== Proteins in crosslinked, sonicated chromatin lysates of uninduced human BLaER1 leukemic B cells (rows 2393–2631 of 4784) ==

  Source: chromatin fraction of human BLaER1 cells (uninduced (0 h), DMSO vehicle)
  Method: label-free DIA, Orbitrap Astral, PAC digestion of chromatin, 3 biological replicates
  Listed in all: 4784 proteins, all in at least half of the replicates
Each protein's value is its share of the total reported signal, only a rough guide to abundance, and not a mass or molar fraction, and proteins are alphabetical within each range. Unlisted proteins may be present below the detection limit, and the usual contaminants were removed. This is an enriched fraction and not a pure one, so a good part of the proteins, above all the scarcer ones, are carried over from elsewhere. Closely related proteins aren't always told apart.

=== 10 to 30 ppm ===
ACAP2 (Arf-GAP with coiled-coil, ANK repeat and PH domain-containing protein 2) [Q15057]: usual location: cell membrane and endosome membrane; ADARB1 (Double-stranded RNA-specific editase 1) [P78563]: usual location: nucleus and nucleolus; AHCTF1 (Protein ELYS) [Q8WYP5]: usual location: cytoplasm and nucleus; ALDH16A1 (Aldehyde dehydrogenase family 16 member A1) [Q8IZ83]; ALDH3A2 (Aldehyde dehydrogenase family 3 member A2) [P51648]: usual location: microsome membrane and endoplasmic reticulum; ARFGAP3 (ADP-ribosylation factor GTPase-activating protein 3) [Q9NP61]: usual location: cytoplasm and Golgi; ARL6IP4 (ADP-ribosylation factor-like protein 6-interacting protein 4) [Q66PJ3]: usual location: nucleus and nucleolus; ARMC10 (Armadillo repeat-containing protein 10) [Q8N2F6]: usual location: endoplasmic reticulum and mitochondrion; ASCC1 (Activating signal cointegrator 1 complex subunit 1) [Q8N9N2]: usual location: nucleus; ASH2L (Set1/Ash2 histone methyltransferase complex subunit ASH2) [Q9UBL3]: usual location: nucleus.
ATG3 (Ubiquitin-like-conjugating enzyme ATG3) [Q9NT62]: usual location: cytoplasm; ATG7 (Ubiquitin-like modifier-activating enzyme ATG7) [O95352]: usual location: cytoplasm and preautophagosomal structure; ATP6V1H (V-type proton ATPase subunit H) [Q9UI12]: usual location: cytoplasmic vesicle and clathrin-coated vesicle membrane; ATRX (Transcriptional regulator ATRX) [P46100]: usual location: nucleus and chromosome; AURKA (Aurora kinase A) [O14965]: usual location: cytoplasm and cytoskeleton; BLOC1S1 (Biogenesis of lysosome-related organelles complex 1 subunit 1) [P78537]: usual location: mitochondrion and cytoplasm; BRAT1 (Integrator complex assembly factor BRAT1) [Q6PJG6]: usual location: nucleus and cytoplasm; BUD31 (Protein BUD31 homolog) [P41223]: usual location: nucleus; C1orf52 (UPF0690 protein C1orf52) [Q8N6N3]; CAST (Calpastatin) [P20810].
CBR1 (Carbonyl reductase [NADPH] 1) [P16152]: usual location: cytoplasm; CCNB1 (G2/mitotic-specific cyclin-B1) [P14635]: usual location: cytoplasm and nucleus; CDK13 (Cyclin-dependent kinase 13) [Q14004]: usual location: nucleus; CDK5 (Cyclin-dependent kinase 5) [Q00535]: usual location: cytoplasm and nucleus; CDK6 (Cyclin-dependent kinase 6) [Q00534]: usual location: cytoplasm and nucleus; CENPV (Centromere protein V) [Q7Z7K6]: usual location: chromosome and centromere; CHAF1B (Chromatin assembly factor 1 subunit B) [Q13112]: usual location: nucleus and cytoplasm; CHD3 (Chromodomain-helicase-DNA-binding protein 3) [Q12873]: usual location: nucleus and pml body; CHEK1 (Serine/threonine-protein kinase Chk1) [O14757]: usual location: nucleus and chromosome; CHMP1A (Charged multivesicular body protein 1a) [Q9HD42]: usual location: cytoplasm and endosome membrane.
CISD1 (CDGSH iron-sulfur domain-containing protein 1) [Q9NZ45]: usual location: mitochondrion; CLIC4 (Chloride intracellular channel protein 4) [Q9Y696]: usual location: cytoplasm and cytoskeleton; CMAS (N-acylneuraminate cytidylyltransferase) [Q8NFW8]: usual location: nucleus; CMTR1 (Cap-specific mRNA (nucleoside-2'-O-)-methyltransferase 1) [Q8N1G2]: usual location: nucleus; CNBP (CCHC-type zinc finger nucleic acid binding protein) [P62633]: usual location: nucleus and cytoplasm; CNOT11 (CCR4-NOT transcription complex subunit 11) [Q9UKZ1]: usual location: cytoplasm and nucleus; COX14 (Cytochrome c oxidase assembly protein COX14) [Q96I36]: usual location: mitochondrion; COX7A2L (Cytochrome c oxidase subunit 7A2-like, mitochondrial) [O14548]: usual location: mitochondrion; CREBBP (CREB-binding protein) [Q92793]: usual location: cytoplasm and nucleus; CSNK2A2 (Casein kinase II subunit alpha') [P19784]: usual location: nucleus and cytoplasm.
CTSD (Cathepsin D) [P07339]: usual location: lysosome and melanosome; CYP51A1 (Lanosterol 14-alpha demethylase) [Q16850]: usual location: endoplasmic reticulum and microsome membrane; DARS2 (Aspartate--tRNA ligase, mitochondrial) [Q6PI48]: usual location: mitochondrion; DCAF1 (DDB1- and CUL4-associated factor 1) [Q9Y4B6]: usual location: cytoplasm and nucleus; DCAKD (Dephospho-CoA kinase domain-containing protein) [Q8WVC6]; DCPS (m7GpppX diphosphatase) [Q96C86]: usual location: cytoplasm and nucleus; DCTN4 (Dynactin subunit 4) [Q9UJW0]: usual location: cytoplasm and cytoskeleton; DCTN5 (Dynactin subunit 5) [Q9BTE1]: usual location: cytoplasm and cytoskeleton; DCUN1D1 (DCN1-like protein 1) [Q96GG9]: usual location: nucleus and cytoplasm; DDRGK1 (DDRGK domain-containing protein 1) [Q96HY6]: usual location: endoplasmic reticulum.
DDX24 (ATP-dependent RNA helicase DDX24) [Q9GZR7]: usual location: cytoplasm and nucleus; DDX50 (ATP-dependent RNA helicase DDX50) [Q9BQ39]: usual location: nucleus and nucleolus; DHX36 (ATP-dependent DNA/RNA helicase DHX36) [Q9H2U1]: usual location: nucleus and cytoplasm; DLGAP5 (Disks large-associated protein 5) [Q15398]: usual location: nucleus and cytoplasm; DPF2 (Zinc finger protein ubi-d4) [Q92785]: usual location: nucleus and cytoplasm; DUS3L (tRNA-dihydrouridine(47) synthase [NAD(P)(+)]-like) [Q96G46]; DVL2 (Segment polarity protein dishevelled homolog DVL-2) [O14641]: usual location: cell membrane and cytoplasm; DYNLT1 (Dynein light chain Tctex-type 1) [P63172]: usual location: Golgi and cytoplasm; EARS2 (Nondiscriminating glutamyl-tRNA synthetase EARS2, mitochondrial) [Q5JPH6]: usual location: mitochondrion; ECD (Protein ecdysoneless homolog) [O95905]: usual location: cytoplasm and nucleus.
EEFSEC (Selenocysteine-specific elongation factor) [P57772]: usual location: cytoplasm and nucleus; EHMT1 (Histone-lysine N-methyltransferase EHMT1) [Q9H9B1]: usual location: nucleus and chromosome; EHMT2 (Histone-lysine N-methyltransferase EHMT2) [Q96KQ7]: usual location: nucleus and chromosome; EIF1AD (Probable RNA-binding protein EIF1AD) [Q8N9N8]: usual location: nucleus; EIF4EBP1 (Eukaryotic translation initiation factor 4E-binding protein 1) [Q13541]: usual location: cytoplasm and nucleus; EIF4ENIF1 (Eukaryotic translation initiation factor 4E transporter) [Q9NRA8]: usual location: cytoplasm and p-body; ELP2 (Elongator complex protein 2) [Q6IA86]: usual location: cytoplasm and nucleus; ELP3 (Elongator complex protein 3) [Q9H9T3]: usual location: cytoplasm and nucleus; EMILIN1 (EMILIN-1) [Q9Y6C2]: usual location: secreted and extracellular space; ERAP1 (Endoplasmic reticulum aminopeptidase 1) [Q9NZ08]: usual location: endoplasmic reticulum.
ERI1 (3'-5' exoribonuclease 1) [Q8IV48]: usual location: cytoplasm and nucleus; ERLIN1 (Erlin-1) [O75477]: usual location: endoplasmic reticulum; ERO1A (ERO1-like protein alpha) [Q96HE7]: usual location: endoplasmic reticulum and Golgi; ETHE1 (Persulfide dioxygenase ETHE1, mitochondrial) [O95571]: usual location: cytoplasm and nucleus; EXOSC10 (Exosome complex component 10) [Q01780]: usual location: cytoplasm and nucleus; EXOSC3 (Exosome complex component RRP40) [Q9NQT5]: usual location: cytoplasm and nucleus; FAF1 (FAS-associated factor 1) [Q9UNN5]: usual location: nucleus; FAHD2A (Oxaloacetate tautomerase FAHD2A, mitochondrial) [Q96GK7]: usual location: mitochondrion; FGD3 (FYVE, RhoGEF and PH domain-containing protein 3) [Q5JSP0]: usual location: cytoplasm and cytoskeleton; FN1 (Fibronectin) [P02751]: usual location: secreted and extracellular space.
FYTTD1 (UAP56-interacting factor) [Q96QD9]: usual location: nucleus and nucleoplasm; GABARAP (Gamma-aminobutyric acid receptor-associated protein) [O95166]: usual location: cytoplasmic vesicle and autophagosome membrane; GGA1 (ADP-ribosylation factor-binding protein GGA1) [Q9UJY5]: usual location: Golgi and endosome membrane; GJA1 (Gap junction alpha-1 protein) [P17302]: usual location: cell membrane and cell junction; GLTP (Glycolipid transfer protein) [Q9NZD2]: usual location: cytoplasm; GMEB1 (Glucocorticoid modulatory element-binding protein 1) [Q9Y692]: usual location: nucleus and cytoplasm; GMFB (Glia maturation factor beta) [P60983]; GMPPB (Mannose-1-phosphate guanylyltransferase catalytic subunit beta) [Q9Y5P6]: usual location: cytoplasm; GMPR2 (GMP reductase 2) [Q9P2T1]; GNL2 (Nucleolar GTP-binding protein 2) [Q13823]: usual location: nucleus and nucleolus.
GNPNAT1 (Glucosamine 6-phosphate N-acetyltransferase) [Q96EK6]: usual location: Golgi and endosome membrane; GORASP2 (Golgi reassembly-stacking protein 2) [Q9H8Y8]: usual location: Golgi and endoplasmic reticulum; GPD1L (Glycerol-3-phosphate dehydrogenase 1-like protein) [Q8N335]: usual location: cytoplasm; GPN1 (GPN-loop GTPase 1) [Q9HCN4]: usual location: cytoplasm and nucleus; HLA-C (HLA class I histocompatibility antigen, C alpha chain) [P10321]: usual location: cell membrane and endoplasmic reticulum; HTATSF1 (17S U2 SnRNP complex component HTATSF1) [O43719]: usual location: nucleus and chromosome; INTS1 (Integrator complex subunit 1) [Q8N201]: usual location: nucleus; INTS11 (Integrator complex subunit 11) [Q5TA45]: usual location: nucleus and cytoplasm; INTS13 (Integrator complex subunit 13) [Q9NVM9]: usual location: nucleus and cytoplasm; INTS4 (Integrator complex subunit 4) [Q96HW7]: usual location: nucleus and cytoplasm.
IPO11 (Importin-11) [Q9UI26]: usual location: cytoplasm and nucleus; IPO8 (Importin-8) [O15397]: usual location: cytoplasm and nucleus; ITPA (Inosine triphosphate pyrophosphatase) [Q9BY32]: usual location: cytoplasm; KCNAB2 (Voltage-gated potassium channel subunit beta-2) [Q13303]: usual location: cytoplasm and membrane; KIAA1143 (Uncharacterized protein KIAA1143) [Q96AT1]; KIF13B (Kinesin-like protein KIF13B) [Q9NQT8]: usual location: cytoplasm and cytoskeleton; LAPTM5 (Lysosomal-associated transmembrane protein 5) [Q13571]: usual location: lysosome; LARP4 (La-related protein 4) [Q71RC2]: usual location: cytoplasm and stress granule; LARP7 (La-related protein 7) [Q4G0J3]: usual location: nucleus and nucleoplasm; LAS1L (Ribosomal biogenesis protein LAS1L) [Q9Y4W2]: usual location: nucleus and nucleolus.
LETM1 (Mitochondrial proton/calcium exchanger protein) [O95202]: usual location: mitochondrion; LLPH (Protein LLP homolog) [Q9BRT6]: usual location: nucleus and nucleolus; LUC7L (Putative RNA-binding protein Luc7-like 1) [Q9NQ29]; LZTFL1 (Leucine zipper transcription factor-like protein 1) [Q9NQ48]: usual location: cytoplasm; M6PR (Cation-dependent mannose-6-phosphate receptor) [P20645]: usual location: lysosome; MAP3K20 (Mitogen-activated protein kinase kinase kinase 20) [Q9NYL2]: usual location: cytoplasm and nucleus; MBD3 (Methyl-CpG-binding domain protein 3) [O95983]: usual location: nucleus and chromosome; MED10 (Mediator of RNA polymerase II transcription subunit 10) [Q9BTT4]: usual location: nucleus; MEPCE (7SK snRNA methylphosphate capping enzyme) [Q7L2J0]: usual location: nucleus; METTL16 (RNA N(6)-adenosine-methyltransferase METTL16) [Q86W50]: usual location: nucleus and cytoplasm.
MLLT11 (Protein AF1q) [Q13015]: usual location: nucleus and cytoplasm; MMGT1 (ER membrane protein complex subunit 5) [Q8N4V1]: usual location: endoplasmic reticulum and Golgi; MPST (3-mercaptopyruvate sulfurtransferase) [P25325]: usual location: cytoplasm and mitochondrion; MRPL13 (Large ribosomal subunit protein uL13m) [Q9BYD1]: usual location: mitochondrion; MRPL24 (Large ribosomal subunit protein uL24m) [Q96A35]: usual location: mitochondrion; MRPL48 (Large ribosomal subunit protein mL48) [Q96GC5]: usual location: mitochondrion; MRPL55 (Large ribosomal subunit protein mL55) [Q7Z7F7]: usual location: mitochondrion; MRPS12 (Small ribosomal subunit protein uS12m) [O15235]: usual location: mitochondrion; MRPS25 (Small ribosomal subunit protein mS25) [P82663]: usual location: mitochondrion; MRPS30 (Large ribosomal subunit protein mL65) [Q9NP92]: usual location: mitochondrion.
MRPS9 (Small ribosomal subunit protein uS9m) [P82933]: usual location: mitochondrion; MSH2 (DNA mismatch repair protein Msh2) [P43246]: usual location: nucleus and chromosome; MZB1 (Marginal zone B- and B1-cell-specific protein) [Q8WU39]: usual location: endoplasmic reticulum and secreted; NACC1 (Nucleus accumbens-associated protein 1) [Q96RE7]: usual location: nucleus and cytoplasm; NADK2 (NAD kinase 2, mitochondrial) [Q4G0N4]: usual location: mitochondrion; NCOA2 (Nuclear receptor coactivator 2) [Q15596]: usual location: nucleus; NCS1 (Neuronal calcium sensor 1) [P62166]: usual location: Golgi and postsynaptic density; NDC80 (Kinetochore protein NDC80 homolog) [O14777]: usual location: nucleus and chromosome; NDUFA12 (NADH dehydrogenase [ubiquinone] 1 alpha subcomplex subunit 12) [Q9UI09]: usual location: mitochondrion; NDUFB8 (NADH dehydrogenase [ubiquinone] 1 beta subcomplex subunit 8, mitochondrial) [O95169]: usual location: mitochondrion.
NELFA (Negative elongation factor A) [Q9H3P2]: usual location: nucleus; NFIX (Nuclear factor 1 X-type) [Q14938]: usual location: nucleus; NOL6 (Nucleolar protein 6) [Q9H6R4]: usual location: nucleus and nucleolus; NOL9 (Polynucleotide 5'-hydroxyl-kinase NOL9) [Q5SY16]: usual location: nucleus and nucleolus; NOP14 (Nucleolar protein 14) [P78316]: usual location: nucleus and nucleolus; NUBP2 (Cytosolic Fe-S cluster assembly factor NUBP2) [Q9Y5Y2]: usual location: nucleus and cytoplasm; NUCKS1 (Nuclear ubiquitous casein and cyclin-dependent kinase substrate 1) [Q9H1E3]: usual location: nucleus and chromosome; OGFR (Opioid growth factor receptor) [Q9NZT2]: usual location: cytoplasm and nucleus; OTULIN (Ubiquitin thioesterase otulin) [Q96BN8]: usual location: cytoplasm; OXA1L (Mitochondrial inner membrane protein OXA1L) [Q15070]: usual location: mitochondrion.
P3H1 (Prolyl 3-hydroxylase 1) [Q32P28]: usual location: endoplasmic reticulum and secreted; PAF1 (RNA polymerase II-associated factor 1 homolog) [Q8N7H5]: usual location: nucleus; PAIP1 (Polyadenylate-binding protein-interacting protein 1) [Q9H074]: usual location: cytoplasm; PAM16 (Mitochondrial import inner membrane translocase subunit TIM16) [Q9Y3D7]: usual location: mitochondrion; PAPSS1 (Bifunctional 3'-phosphoadenosine 5'-phosphosulfate synthase 1) [O43252]; PCM1 (Pericentriolar material 1 protein) [Q15154]: usual location: cytoplasm and cytoskeleton; PDCL (Phosducin-like protein) [Q13371]: usual location: cell projection and cilium; PHAX (Phosphorylated adapter RNA export protein) [Q9H814]: usual location: nucleus and nucleoplasm; PHC2 (Polyhomeotic-like protein 2) [Q8IXK0]: usual location: nucleus; PHF2 (Lysine-specific demethylase PHF2) [O75151]: usual location: nucleus and nucleolus.
PIK3R4 (Phosphoinositide 3-kinase regulatory subunit 4) [Q99570]: usual location: late endosome and cytoplasmic vesicle; PITPNA (Phosphatidylinositol transfer protein alpha isoform) [Q00169]: usual location: cytoplasm and nucleus; PLEC (Plectin) [Q15149]: usual location: cytoplasm and cytoskeleton; PLIN2 (Perilipin-2) [Q99541]: usual location: membrane and lipid droplet; POLB (DNA polymerase beta) [P06746]: usual location: nucleus and cytoplasm; POLD3 (DNA polymerase delta subunit 3) [Q15054]: usual location: cytoplasm and nucleus; POLE (DNA polymerase epsilon catalytic subunit A) [Q07864]: usual location: nucleus; POLR3B (DNA-directed RNA polymerase III subunit RPC2) [Q9NW08]: usual location: nucleus and cytoplasm; PPHLN1 (Periphilin-1) [Q8NEY8]: usual location: nucleus and cytoplasm; PPP1R10 (Serine/threonine-protein phosphatase 1 regulatory subunit 10) [Q96QC0]: usual location: nucleus and chromosome.
PPP4R2 (Serine/threonine-protein phosphatase 4 regulatory subunit 2) [Q9NY27]: usual location: cytoplasm and cytoskeleton; PRKAG1 (5'-AMP-activated protein kinase subunit gamma-1) [P54619]; PRKD2 (Serine/threonine-protein kinase D2) [Q9BZL6]: usual location: cytoplasm and cell membrane; PTBP3 (Polypyrimidine tract-binding protein 3) [O95758]; PYM1 (Partner of Y14 and mago) [Q9BRP8]: usual location: cytoplasm and nucleus; RAD18 (E3 ubiquitin-protein ligase RAD18) [Q9NS91]: usual location: nucleus and cytoplasm; RALBP1 (RalA-binding protein 1) [Q15311]: usual location: cell membrane and cytoplasm; RANGRF (Ran guanine nucleotide release factor) [Q9HD47]: usual location: nucleus and cytoplasm; RASSF5 (Ras association domain-containing protein 5) [Q8WWW0]: usual location: cytoplasm and cytoskeleton; RBPJ (Recombining binding protein suppressor of hairless) [Q06330]: usual location: nucleus and cytoplasm.
RCN2 (Reticulocalbin-2) [Q14257]: usual location: endoplasmic reticulum; RDH11 (Retinol dehydrogenase 11) [Q8TC12]: usual location: endoplasmic reticulum; RIC8A (Chaperone Ric-8A) [Q9NPQ8]: usual location: cytoplasm and cell cortex; SAMD1 (Sterile alpha motif domain-containing protein 1) [Q6SPF0]: usual location: nucleus and chromosome; SCAF1 (Splicing factor, arginine/serine-rich 19) [Q9H7N4]: usual location: nucleus; SCD (Stearoyl-CoA desaturase) [O00767]: usual location: endoplasmic reticulum; SDHAF2 (Succinate dehydrogenase assembly factor 2, mitochondrial) [Q9NX18]: usual location: mitochondrion; SEC23A (Protein transport protein Sec23A) [Q15436]: usual location: cytoplasmic vesicle and copii-coated vesicle membrane; SEC23IP (SEC23-interacting protein) [Q9Y6Y8]: usual location: cytoplasmic vesicle and copii-coated vesicle membrane; SEH1L (Nucleoporin SEH1) [Q96EE3]: usual location: chromosome and centromere.
SH3BP1 (SH3 domain-binding protein 1) [Q9Y3L3]: usual location: cell projection and cell junction; SHPK (Sedoheptulokinase) [Q9UHJ6]: usual location: cytoplasm; SLC7A2 (Cationic amino acid transporter 2) [P52569]: usual location: cell membrane; SMAP (Small acidic protein) [O00193]; SMARCD1 (SWI/SNF-related matrix-associated actin-dependent regulator of chromatin subfamily D member 1) [Q96GM5]: usual location: nucleus; SNAP29 (Synaptosomal-associated protein 29) [O95721]: usual location: cytoplasm and Golgi; SNRNP27 (U4/U6.U5 small nuclear ribonucleoprotein 27 kDa protein) [Q8WVK2]: usual location: nucleus; SPC25 (Kinetochore protein Spc25) [Q9HBM1]: usual location: nucleus and chromosome; SSNA1 (Microtubule nucleation factor SSNA1) [O43805]: usual location: nucleus and cytoplasm; STK38 (Serine/threonine-protein kinase 38) [Q15208]: usual location: nucleus and cytoplasm.
STX5 (Syntaxin-5) [Q13190]: usual location: endoplasmic reticulum and Golgi; STX6 (Syntaxin-6) [O43752]: usual location: Golgi and recycling endosome membrane; STX7 (Syntaxin-7) [O15400]: usual location: early endosome membrane; SUPV3L1 (ATP-dependent RNA helicase SUPV3L1, mitochondrial) [Q8IYB8]: usual location: nucleus and mitochondrion; TAF15 (TATA-binding protein-associated factor 2N) [Q92804]: usual location: nucleus and cytoplasm; TBC1D5 (TBC1 domain family member 5) [Q92609]: usual location: endosome membrane and cytoplasmic vesicle; TCF25 (Ribosome quality control complex subunit TCF25) [Q9BQ70]: usual location: nucleus and cytoplasm; TGS1 (Trimethylguanosine synthase) [Q96RS0]: usual location: cytoplasm and nucleus; TIGAR (Fructose-2,6-bisphosphatase TIGAR) [Q9NQ88]: usual location: cytoplasm and nucleus; TK1 (Thymidine kinase, cytosolic) [P04183]: usual location: cytoplasm.
TMCO1 (Calcium load-activated calcium channel) [Q9UM00]: usual location: endoplasmic reticulum and Golgi; TMED2 (Transmembrane emp24 domain-containing protein 2) [Q15363]: usual location: cytoplasmic vesicle membrane and cytoplasmic vesicle; TNKS1BP1 (182 kDa tankyrase-1-binding protein) [Q9C0C2]: usual location: nucleus and cytoplasm; TP53I11 (Tumor protein p53-inducible protein 11) [O14683]: usual location: membrane; TRIM22 (E3 ubiquitin-protein ligase TRIM22) [Q8IYM9]: usual location: cytoplasm and nucleus; TTC9C (Tetratricopeptide repeat protein 9C) [Q8N5M4]; UBE2C (Ubiquitin-conjugating enzyme E2 C) [O00762]; UBE2T (Ubiquitin-conjugating enzyme E2 T) [Q9NPD8]: usual location: nucleus; UBE3A (Ubiquitin-protein ligase E3A) [Q05086]: usual location: cytoplasm and nucleus; UCKL1 (Uridine-cytidine kinase-like 1) [Q9NWZ5]: usual location: cytoplasm and nucleus.
UTP4 (U3 small nucleolar RNA-associated protein 4 homolog) [Q969X6]: usual location: nucleus and nucleolus; VPS13C (Intermembrane lipid transfer protein VPS13C) [Q709C8]: usual location: mitochondrion and lipid droplet; VPS26B (Vacuolar protein sorting-associated protein 26B) [Q4G0F5]: usual location: cytoplasm and membrane; VPS33A (Vacuolar protein sorting-associated protein 33A) [Q96AX1]: usual location: cytoplasmic vesicle and late endosome membrane; VPS33B (Vacuolar protein sorting-associated protein 33B) [Q9H267]: usual location: late endosome membrane and lysosome; WASH3P/WASH2P (Putative WAS protein family homolog 3) [C4AMC7]: usual location: early endosome and early endosome membrane; WDR3 (WD repeat-containing protein 3) [Q9UNX4]: usual location: nucleus and nucleolus; WDR36 (WD repeat-containing protein 36) [Q8NI36]: usual location: nucleus and nucleolus; WIPF1 (WAS/WASL-interacting protein family member 1) [O43516]: usual location: cytoplasmic vesicle and cytoplasm; WNK1 (Serine/threonine-protein kinase WNK1) [Q9H4A3]: usual location: cytoplasm and nucleus.
WTAP (Pre-mRNA-splicing regulator WTAP) [Q15007]: usual location: nucleus and nucleoplasm; YEATS4 (YEATS domain-containing protein 4) [O95619]: usual location: nucleus; YME1L1 (ATP-dependent zinc metalloprotease YME1L1) [Q96TA2]: usual location: mitochondrion; ZC3H14 (Zinc finger CCCH domain-containing protein 14) [Q6PJT7]: usual location: nucleus and cytoplasm; ZC3H18 (Zinc finger CCCH domain-containing protein 18) [Q86VM9]: usual location: nucleus; ZCCHC3 (Zinc finger CCHC domain-containing protein 3) [Q9NUD5]: usual location: cytoplasm; ZNF384 (Zinc finger protein 384) [Q8TF68]: usual location: nucleus; ZNF92 (Zinc finger protein 92) [Q03936]: usual location: nucleus; ZNG1A (Zinc-regulated GTPase metalloprotein activator 1A) [Q9BRT8]: usual location: nucleus.